Palmitoyltransferase (Dmel\CG1407) in Drosophila melanogaster

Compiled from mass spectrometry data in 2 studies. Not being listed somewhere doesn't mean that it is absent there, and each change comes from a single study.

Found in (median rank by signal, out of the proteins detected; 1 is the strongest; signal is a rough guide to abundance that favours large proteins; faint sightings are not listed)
- larva  no. 2000 of 5000 (1 study)
- prepupa  no. 3000 of 6900 (1 study)

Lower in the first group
- dissected guts of adult male Drosophila melanogaster; P. entomophila infection (6 h) vs uninfected: 2× (n=5)
- dissected guts of adult male Drosophila melanogaster; P. entomophila infection (16 h) vs uninfected: 2.2× (n=5)
- dissected guts of adult female Drosophila melanogaster; P. entomophila infection (16 h) vs uninfected: 3.2× (n=5)